Title: Macaca fascicularis MLC1, Membrane protein MLC1

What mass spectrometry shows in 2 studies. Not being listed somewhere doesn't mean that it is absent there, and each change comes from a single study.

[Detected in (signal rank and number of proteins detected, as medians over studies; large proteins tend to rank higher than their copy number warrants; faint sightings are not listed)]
- spinal cord	#670 of 5200 (1 study)
- cerebral cortex	#1200 of 5300 (1 study)

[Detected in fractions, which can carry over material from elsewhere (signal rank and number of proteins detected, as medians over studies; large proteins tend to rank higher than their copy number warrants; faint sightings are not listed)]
- cerebral cortex, synaptosomes	#1800 of 7900 (1 study)